Title: purK (N5-carboxyaminoimidazole ribonucleotide synthase), Bordetella pertussis

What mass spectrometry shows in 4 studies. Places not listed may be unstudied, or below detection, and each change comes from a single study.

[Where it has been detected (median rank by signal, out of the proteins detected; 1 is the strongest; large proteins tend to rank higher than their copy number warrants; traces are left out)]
- cultured cells — #500 of 1500 (3 studies, 410 to 520)

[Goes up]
- hfq deletion vs wild type, both in iron-depleted medium [Bordetella pertussis Tohama I cultured in Steiner-Scholte medium]: 2.1x (n=4)

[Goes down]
- iron-depleted vs iron-replete medium, wild type [Bordetella pertussis Tohama I cultured in Steiner-Scholte medium]: 10x (n=4)
- iron-depleted vs iron-replete medium, hfq mutant [Bordetella pertussis Tohama I cultured in Steiner-Scholte medium]: 3.9x (n=4)